gpmI – 2,3-bisphosphoglycerate-independent phosphoglycerate mutase in Pseudomonas putida

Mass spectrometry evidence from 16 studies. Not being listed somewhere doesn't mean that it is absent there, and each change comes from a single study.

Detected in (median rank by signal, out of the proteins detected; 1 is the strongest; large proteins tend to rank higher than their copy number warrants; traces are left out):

cultured cells	no. 270 of 2000 (16 studies, middle half 230 to 330)

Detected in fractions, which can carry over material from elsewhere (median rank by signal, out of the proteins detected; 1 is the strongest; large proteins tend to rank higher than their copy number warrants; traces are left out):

cultured cells, culture medium	no. 110 of 470 (1 study)

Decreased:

gacA deletion vs parent strain [engineered Pseudomonas putida KT2440 strain 2162 cells]: 1.6x (n=4)
acetate vs glucose as carbon source [Pseudomonas putida KT2440 wild-type strain cultures]: 1.5x (n=3)